# Sus scrofa NOVA2 – NOVA alternative splicing regulator 2

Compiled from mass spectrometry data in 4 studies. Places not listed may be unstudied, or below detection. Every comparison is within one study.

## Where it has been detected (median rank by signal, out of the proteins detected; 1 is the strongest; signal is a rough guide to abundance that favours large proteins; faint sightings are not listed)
- longissimus dorsi muscle [rank 2200 of 5100 (1 study)]
- cerebral cortex [rank 2400 of 4600 (1 study)]
- left ventricle [rank 3000 of 5000 (1 study)]
- right atrium [rank 3100 of 5200 (1 study)]
- left atrium [rank 3400 of 5200 (1 study)]
- caudate nucleus [rank 3400 of 5100 (1 study)]
- lung [rank 3800 of 6100 (1 study)]
- right ventricle [rank 3500 of 5000 (1 study)]